**A4UZI0, Kinesin-like protein in Drosophila melanogaster**

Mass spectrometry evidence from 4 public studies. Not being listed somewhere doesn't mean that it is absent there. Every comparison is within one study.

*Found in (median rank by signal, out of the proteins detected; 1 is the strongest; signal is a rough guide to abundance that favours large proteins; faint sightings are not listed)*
S2R+ cells | rank 1100 of 4200 (1 study)
testis | rank 2000 of 5700 (1 study)

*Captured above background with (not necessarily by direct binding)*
anti-FLAG pull-downs from nuclear extracts of Drosophila melanogaster early embryos; FLAG-HA-dSetDB1 pull-down vs control pull-down: 6.8× (n=3)
anti-FLAG pull-downs from nuclear extracts of Drosophila melanogaster early embryos; catalytic-dead FLAG-HA-dSetDB1 pull-down vs control pull-down: 7.9× (n=3)
anti-FLAG pull-downs from Drosophila melanogaster ovaries; H2A.Z-FlagHA pull-down vs control pull-down: quantified only in H2A.Z bait (n=3)